**Svep1 – Sushi, von Willebrand factor type A, EGF and pentraxin domain-containing protein 1, Mus musculus**

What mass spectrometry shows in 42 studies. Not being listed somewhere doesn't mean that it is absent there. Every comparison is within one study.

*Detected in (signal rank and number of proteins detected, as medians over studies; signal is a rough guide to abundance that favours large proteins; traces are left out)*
ascites — #410 of 1500 (2 studies, 380 to 440)
subcutaneous adipose tissue — #1100 of 8700 (1 study)
visceral adipose tissue — #1100 of 8700 (1 study)
fibroblasts — #1300 of 7900 (1 study)
cerebrospinal fluid — #660 of 1900 (4 studies, 480 to 1100)
lung fibroblasts — #1900 of 7100 (1 study)
cecal submucosal edema — #1100 of 2100 (1 study)
blood plasma — #1100 of 1700 (2 studies, 740 to 1500)
lung — #2800 of 9100 (3 studies, 2400 to 4500)
brown adipose tissue — #2700 of 7900 (1 study)
sciatic nerve — #3000 of 6700 (2 studies, 2300 to 3600)
nucleus pulposus — #2500 of 4300 (1 study)
embryonic fibroblasts — #3700 of 8200 (3 studies, 3500 to 4200)
blood myeloid cells — #3200 of 6000 (1 study)
calvarial osteoblasts — #3200 of 4800 (1 study)
glomerulus — #4000 of 7200 (2 studies, 3700 to 4300)
NIH-3T3 cells — #3800 of 5700 (1 study)
adipose tissue — #4300 of 6500 (1 study)
epididymal white adipose tissue — #4400 of 6700 (2 studies, 3900 to 5000)
posterior presomitic mesoderm — #5200 of 7800 (1 study)

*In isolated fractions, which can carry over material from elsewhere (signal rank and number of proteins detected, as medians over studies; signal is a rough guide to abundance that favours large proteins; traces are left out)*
pancreatic stellate cells, culture medium — #37 of 260 (1 study)
dermal fibroblasts, culture medium — #120 of 1200 (2 studies, 52 to 190)
3T3-J2 fibroblasts, culture medium — #130 of 1100 (1 study)
fibroblasts, culture medium — #430 of 1900 (2 studies, 350 to 520)

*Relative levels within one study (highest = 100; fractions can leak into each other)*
sciatic nerve 100, dorsal root ganglion 14

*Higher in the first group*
postnatal day 5 vs day 2 — oocytes isolated from mouse ovaries — 6.5-fold (n=6)
smooth muscle-specific LRP1 knockout vs wild type — superior mesenteric artery of 14-week-old mice — quantified only in LRP1 knockout (n=4)

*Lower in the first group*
low-quality vs standard-quality feeder layer, medium at 6 h — conditioned medium of lethally irradiated mouse 3T3-J2 fibroblast feeder cells — 4.8-fold (n=3)
low-quality vs standard-quality feeder layer, medium at 16 h — conditioned medium of lethally irradiated mouse 3T3-J2 fibroblast feeder cells — 6.5-fold (n=3)
day 15 vs day 13 — amniotic fluid of mouse fetuses — 2.6-fold (n=3)
DSS colitis day 10 vs healthy — decellularized extracellular matrix of colon from mice — 1.7-fold (n=5)
medium from Atg7 knockout adipocytes vs medium from wild type adipocytes, both on high-fat diet — medium conditioned for 24 h by gonadal white adipose tissue adipocytes from high-fat-diet-fed mice — 1.7-fold (n=4)
lanifibranor (30 mg/kg, 21 days) vs vehicle — liver of female Lal-/- (lysosomal acid lipase-deficient) mice — 2.4-fold (n=4)